# Mus musculus Cnn1 Calponin-1

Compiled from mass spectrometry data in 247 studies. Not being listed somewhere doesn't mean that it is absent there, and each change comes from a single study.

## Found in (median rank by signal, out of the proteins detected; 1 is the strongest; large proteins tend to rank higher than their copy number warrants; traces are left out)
large intestine | #7 of 7300 (1 study)
colon | #15 of 3300 (12 studies, middle half 10 to 23)
stomach | #23 of 7700 (3 studies, 7 to 30)
thoracic aorta | #19 of 4400 (2 studies, 11 to 27)
prostate | #18 of 3100 (2 studies, 13 to 23)
cecum | #24 of 4200 (1 study)
aorta | #20 of 2800 (6 studies, 11 to 37)
superior mesenteric artery | #24 of 2400 (1 study)
aortic root | #28 of 2400 (1 study)
cecal submucosal edema | #28 of 2100 (1 study)
small mesenteric artery | #28 of 1100 (1 study)
colon (Mus musculus with Citrobacter rodentium) | #96 of 4700 (1 study)
sublingual gland | #93 of 3900 (1 study)
aortic arch | #62 of 1700 (3 studies, 32 to 110)
small intestine | #120 of 6000 (2 studies)
ileum (Mus musculus with Schistosoma mansoni) | #50 of 1100 (1 study)
middle cerebral artery | #63 of 1100 (1 study)
ileum | #80 of 1600 (3 studies, 59 to 530)
distal colon | #180 of 6000 (1 study)
intestine | #220 of 6000 (4 studies, 24 to 1600)
circle of Willis | #180 of 4000 (1 study)
intestinal smooth muscle | #110 of 960 (1 study)
seminal vesicle | #89 of 560 (1 study)
embryonic fibroblasts | #310 of 6400 (18 studies, middle half 180 to 950)
carotid artery | #93 of 300 (1 study)
ovary | #460 of 6900 (2 studies, 370 to 560)
calvarial osteoblasts | #410 of 4800 (1 study)
proximal colon | #470 of 5900 (1 study)
cardiac outflow tract | #510 of 6200 (1 study)
gastric epithelial cells | #430 of 4400 (1 study)
lung | #480 of 5400 (20 studies, middle half 340 to 780)
fibroblasts | #590 of 7900 (1 study)
cortical astrocytes | #410 of 3900 (2 studies, 370 to 460)
granulosa cells | #380 of 3200 (1 study)
flexor digitorum brevis muscle | #280 of 1700 (1 study)
lung fibroblasts | #660 of 7100 (1 study)
paw skin | #680 of 6900 (2 studies, 570 to 780)
jejunum | #580 of 4500 (4 studies, 16 to 1800)
submandibular gland | #540 of 3900 (1 study)
mammary xenograft tumor (Homo sapiens with Mus musculus) | #830 of 8100 (1 study)
alveolar type 2 cells | #590 of 3700 (1 study)
lung tumor | #740 of 4400 (1 study)
tenocytes | #940 of 6200 (1 study)
forepaw | #560 of 1800 (1 study)
subcutaneous white adipose tissue | #1100 of 7100 (2 studies, 870 to 1400)
glomeruli | #1400 of 9700 (1 study)
gonadal adipose tissue | #1100 of 6400 (1 study)
spleen | #1200 of 7400 (8 studies, middle half 810 to 1700)
intestinal epithelial cells | #1300 of 7300 (1 study)
epididymal white adipose tissue | #1100 of 4800 (5 studies, 95 to 3000)
lymph node fibroblastic reticular cells | #840 of 2800 (1 study)
cultured microglia | #1400 of 7000 (1 study)
tendon | #1100 of 3600 (1 study)
lung neutrophils | #1200 of 3800 (1 study)
pulmonary artery smooth muscle cells | #940 of 2200 (1 study)
muscle-tendon junction | #1200 of 3400 (1 study)
colon epithelial cells | #1600 of 5800 (4 studies, 740 to 3700)
pancreas | #1900 of 7400 (2 studies, 840 to 3000)
intestinal crypts | #1400 of 3800 (2 studies, 1300 to 1500)
kidney glomerulus | #2100 of 8800 (1 study)
neural stem cells | #1300 of 3100 (1 study)
sperm | #1600 of 4200 (3 studies, 620 to 2600)
kidney (Mus musculus with Mouse kidney parvovirus) | #1200 of 2100 (1 study)
brain endothelial cells | #2000 of 5800 (2 studies, 1300 to 2700)
heart | #1700 of 4100 (22 studies, middle half 1200 to 2200)
pericytes | #1900 of 5000 (1 study)
subcutaneous adipose tissue | #2200 of 6200 (2 studies, 1800 to 2500)
skin fibroblasts | #2100 of 5400 (1 study)
TtT/GF cells | #1300 of 2000 (1 study)
small intestine epithelium | #1900 of 4200 (2 studies, 860 to 2900)
heart left ventricle | #1900 of 4200 (1 study)
left atrium | #2200 of 5300 (2 studies, 540 to 3800)
kidney | #2300 of 5900 (14 studies, middle half 2100 to 2500)
gastruloids | #2200 of 5500 (1 study)
NIH-3T3 cells | #2500 of 6800 (1 study)
neuroblastoma tumor | #2700 of 8200 (2 studies, 2100 to 3400)
testis | #2300 of 5900 (7 studies, 1400 to 3200)
soleus muscle | #2100 of 4500 (4 studies, 880 to 3100)
skeletal muscle | #1900 of 3700 (6 studies, 1000 to 3000)
brown adipose tissue | #2200 of 4700 (7 studies, 1400 to 2900)
muscle | #1900 of 3500 (1 study)
reprogrammed hepatocytes | #2000 of 3800 (1 study)
left ventricle | #2300 of 4900 (4 studies, 2100 to 2600)
adipose tissue | #2700 of 6500 (1 study)
right ventricle | #2300 of 4800 (4 studies, 1400 to 3200)
visceral adipose tissue | #2700 of 6300 (2 studies, 1200 to 4200)
podocytes | #3000 of 7400 (1 study)
forebrain | #3100 of 7600 (1 study)
heart infarct border zone | #2000 of 2900 (1 study)
sciatic nerve | #3100 of 6700 (4 studies, 2400 to 3600)
cardiomyocytes | #2800 of 5500 (1 study)
midbrain | #2800 of 5100 (1 study)
gastrocnemius muscle | #2400 of 3800 (4 studies, 1700 to 3000)
hippocampus | #3100 of 5900 (4 studies, 2800 to 5300)
liver | #3400 of 7000 (13 studies, middle half 3000 to 4000)
frontal cortex | #3000 of 5400 (2 studies, 2600 to 3400)
dorsal root ganglion | #3600 of 7600 (2 studies, 2700 to 4500)
cortico-hippocampal neurons | #2600 of 4000 (1 study)
quadriceps muscle | #2900 of 4700 (2 studies, 2700 to 3100)
colon epithelium (Mus musculus with Citrobacter rodentium) | #3400 of 6300 (1 study)
pancreatic islets | #3300 of 5500 (1 study)
glomerulus | #3600 of 6300 (3 studies, 1000 to 4400)
striatum | #3800 of 6700 (2 studies, 3100 to 4600)
diaphragm | #3700 of 6100 (1 study)
microglia | #4300 of 8300 (2 studies, 2000 to 6500)
brain | #4600 of 7600 (5 studies, 250 to 6300)

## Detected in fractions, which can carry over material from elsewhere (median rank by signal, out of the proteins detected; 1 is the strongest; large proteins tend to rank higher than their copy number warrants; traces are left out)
urinary bladder, integral membranes | #65 of 1800 (1 study)
prostate dorsolateral lobe, extracellular matrix | #67 of 1200 (1 study)
lung, nuclear extract | #420 of 7400 (1 study)
astrocytes, culture medium | #300 of 3400 (1 study)
lung, insoluble fraction | #250 of 2000 (1 study)
lung, soluble fraction | #280 of 1900 (1 study)
embryonic fibroblasts, cytoplasm | #590 of 2000 (1 study)
brain microvessels, microvascular fragments | #1300 of 9100 (1 study)
embryonic fibroblasts, membranes | #820 of 3700 (1 study)
epiblast stem cells, chromatin | #920 of 4000 (1 study)
heart, membranes | #1100 of 4900 (1 study)
kidney, nuclear extract | #1600 of 7200 (1 study)

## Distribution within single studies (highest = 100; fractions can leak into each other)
left ventricle 100, right ventricle 32, right atrium 19, left atrium 17
cultured microglia 100, microglia 44
kidney 100, brain 47, liver 46
large intestine 100, stomach 99, small intestine 9, lung 6, down to kidney 1
paw skin 100, sciatic nerve 18, dorsal root ganglion 6
cerebellum 100, hippocampus 65, olfactory bulb 50, frontal cortex 47, down to striatum 22

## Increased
C2C12 mouse myotubes | T-cadherin siRNA vs control siRNA | 3.8-fold (n=4)
EpCAM+ colonic epithelial cells sorted from distal colon of C57BL/6 mice | wild-type C. rodentium-attached cells (6 dpi) vs uninfected | 1.6-fold (n=3)
EpCAM+ colonic epithelial cells sorted from distal colon of C57BL/6 mice | C. rodentium-attached vs non-attached cells, wild-type infection at 6 dpi | 3.2-fold (n=3)
EpCAM+ colonic epithelial cells sorted from distal colon of C57BL/6 mice | C. rodentium-attached vs non-attached cells, CRM12 infection at 6 dpi | 3.3-fold (n=3)
mouse embryonic fibroblasts and early iPSC colonies during reprogramming with Yamanaka factors | CYLD-deficient vs wild-type, day 3 of reprogramming | 2.9-fold (n=3)
immortalized mouse embryonic fibroblasts | Clpp knockout vs control, both with non-targeting siRNA | quantified only in CLPP KO (n=3)
mouse embryonic fibroblasts | CLPP siRNA vs non-targeting control siRNA | 1.8-fold (n=4)
mouse embryonic fibroblasts | CLPP siRNA vs control, both treated with 1.5 mM IMT for 48 h | 1.8-fold (n=4)
mouse embryonic stem cells (E14TG2a) differentiated towards epiblast-like cells | 72 h of epiblast-like cell induction vs untreated | quantified only in 72 h (n=4)
mouse prostate cancer MPC3 cells | RNF185 shRNA knockdown vs empty pLKO vector control | 6.4-fold (n=3)
quadriceps muscle of young mice | voluntary wheel running vs sedentary, female mice at ZT16 | 1.8-fold (n=3)
spleen of C57BL/6J mice | 4 weeks vs 1 week of age | 1.9-fold (n=10)

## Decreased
aorta arch of adult male Ldlr-/- mice | high-fat diet vs normal chow diet | 2-fold (n=5)
aorta segments of adult male Apoe-/- mice | angiotensin II infusion vs saline | 2.6-fold (n=48)
aorta segments of adult male Ldlr-/- mice | angiotensin II infusion vs saline | 1.8-fold (n=48)
aorta of Ldlr-deficient mice | high-fat diet vs regular chow diet, 6 months | 2.7-fold (n=4)
whole aorta of Srf-floxed mice treated with tamoxifen | smooth muscle Srf knockout vs Cre-negative control | 1.6-fold (n=6)
aortic arch of 10-week-old mice (formalin-fixed, paraffin-embedded) | LmnaG609G/G609G progeria (Mmp13+/+) vs wild type | 1.5-fold (n=5)
carotid artery and aortic vessel segments of ApoE-/- C57BL/6J mice on a high-fat diet after tandem stenosis surgery | unstable plaque vs healthy plaque-free artery | 3.7-fold (n=8)
astrocytes cultured from postnatal cerebral cortex of C57BL/6J mice | EGF + bFGF vs bFGF alone (10-day culture) | 2.3-fold (n=4)
mouse embryonic fibroblasts and early iPSC colonies during reprogramming with Yamanaka factors | CYLD-deficient vs wild-type, day 4 of reprogramming | 2.5-fold (n=3)
mouse embryonic fibroblasts and early iPSC colonies during reprogramming with Yamanaka factors | day 3 vs day 0 of reprogramming, wild-type | 7.6-fold (n=3)
immortalized mouse embryonic fibroblasts | Lonp1 siRNA knockdown vs non-targeting siRNA, both in Clpp knockout cells | quantified only in CLPP KO (n=3)
forepaws of mice | RDEB vs wild type, 3-4 weeks old | 6.7-fold (n=3)
mouse embryonic stem cell-derived gastruloids | 48 h vs 0 h | 1.5-fold (n=3)
mouse embryonic stem cell-derived gastruloids | 96 h vs 0 h | 1.6-fold (n=3)
mouse embryonic stem cell-derived gastruloids | 120 h vs 0 h | 2.3-fold (n=3)
heart of young mice | cardiac-specific Cox10 knockout vs wild type | 1.5-fold (n=5)
hippocampus of 10-week-old male mice | CMTR1 conditional knockout (Emx1-Cre) vs wild type | 1.4-fold (n=4)
intestinal epithelial cells isolated from the colon of mice | wild-type Citrobacter rodentium infection vs uninfected | 1.7-fold (n=2)
lung of adult male C57BL/6 mice | LPS vs saline control | 1.8-fold (n=3)
lung of adult male C57BL/6 mice | LPS plus insulin vs saline control | 1.5-fold (n=3)
lung of adult C57BL/6J mice | bleomycin (21 days) vs PBS, in wild type | 1.3-fold (n=3)
quiescent primary lung fibroblasts from mice, grown to confluence in culture | 32 °C vs 37 °C, both in 350 mOsm/l medium | 1.3-fold (n=2)
neural stem cells differentiated in culture from mouse E14 embryonic stem cells | Mettl9 knockout vs wild type | 2.2-fold (n=3)
back skin of adult mice | imiquimod with vehicle gel vs vehicle gel only | 1.5-fold (n=6)
sorted male germ cells from mouse testis | zygotene vs leptotene spermatocytes | 2.3-fold (n=3)

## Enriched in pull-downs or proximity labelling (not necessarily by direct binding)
anti-GR ChIP pull-downs from mouse embryonic fibroblasts | anti-GR pull-down vs IgG pull-down, in wild-type cells | 2.4-fold (n=3)
microcystin-LR bead pull-downs from mouse embryonic fibroblasts | microcystin-LR beads vs empty beads, double knockout cells | 2.2-fold (n=3)

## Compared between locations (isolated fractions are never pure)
Mus musculus | cerebellum vs frontal cortex | 1.8-fold higher (n=8)
Mus musculus | distal vs proximal colon epithelium | 1.7-fold higher (n=4)
laser-capture microdissected regions of mouse small intestine | crypt region (Paneth cell-enriched) vs smooth muscle | 15-fold lower (n=3)
Mus musculus | kidney vs brain | 2.1-fold higher (n=2)
Mus musculus nuclear extract | kidney vs liver, ZT4 | quantified only in Kidney ZT4 (n=3)
Mus musculus nuclear extract | kidney vs liver, ZT7 | 2.8-fold higher (n=3)
heart tissue of mice | left atrium vs left ventricle | 4.6-fold lower (n=3)
Mus musculus nuclear extract | lung vs liver, ZT7 | 14-fold higher (n=3)
Mus musculus | epithelial cell-enriched fraction vs whole jejunum tissue | 16-fold lower (n=9)